amn (AMP nucleosidase) in Escherichia coli

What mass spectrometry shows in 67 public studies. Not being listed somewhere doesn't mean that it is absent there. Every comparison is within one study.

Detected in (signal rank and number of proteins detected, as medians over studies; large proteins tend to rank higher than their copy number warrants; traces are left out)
cultured cells (Escherichia coli with Piromyces finnis); #480 of 1600 (1 study)
cultured cells (Escherichia coli with Eggerthella lenta); #560 of 1300 (1 study)
cultured cells; #770 of 1700 (59 studies, middle half 590 to 990)
biofilm; #1000 of 2100 (2 studies, 970 to 1100)
cultured cells (Escherichia coli with Escherichia virus T7); #1200 of 2700 (1 study)
cultured cells (Escherichia coli with Escherichia phage hildybeyeler); #1200 of 2400 (1 study)

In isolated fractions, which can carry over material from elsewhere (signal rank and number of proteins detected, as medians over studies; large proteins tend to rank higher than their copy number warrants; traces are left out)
cultured cells, soluble high molecular weight fraction; #240 of 1800 (1 study)
cultured cells, soluble fraction; #460 of 2100 (1 study)
culture medium (Escherichia phage lambda with Escherichia coli); #420 of 1500 (1 study)

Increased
aerobic vs anaerobic growth, wild type [Escherichia coli K-12 MG1655 cells grown in MOPS glucose minimal medium]: 1.8× (n=3)
exponential phase vs lag phase [Escherichia coli K-12 DH5α cells grown in M9LB medium]: 1.5× (n=3)
exponential phase vs lag phase [OOPS interphase (protein-RNA adducts) from UV-cross-linked Escherichia coli K-12 DH5α cells grown in M9LB medium]: 1.5× (n=3)

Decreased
90 min outgrowth vs stationary phase (0 min) [Escherichia coli K-12 cells growing in LB]: 1.8× (n=2)
early stationary phase vs exponential phase [OOPS interphase (protein-RNA adducts) from UV-cross-linked Escherichia coli K-12 DH5α cells grown in M9LB medium]: 1.5× (n=3)
reduced CM-AMP1 (sub-lethal) vs untreated [Escherichia coli K-12 cultures]: 1.6× (n=5)
nitroxoline-resistant mutant M10 vs wild type [Escherichia coli ATCC 25922 grown to early stationary phase in Mueller-Hinton broth]: 1.9× (n=4)
tusA deletion vs wild type [Escherichia coli BW25113 cells grown anaerobically in LB with nitrate]: 2.2× (n=3)
mnmA deletion vs wild type [Escherichia coli BW25113 cells grown anaerobically in LB with nitrate]: 2.2× (n=3)
glucose plus casamino acids vs glucose only, wild type [Escherichia coli BW25113 cells grown in M9 minimal medium]: 1.8× (n=3)
glucose plus casamino acids vs glucose only, argR deletion [Escherichia coli BW25113 cells grown in M9 minimal medium]: 1.5× (n=3)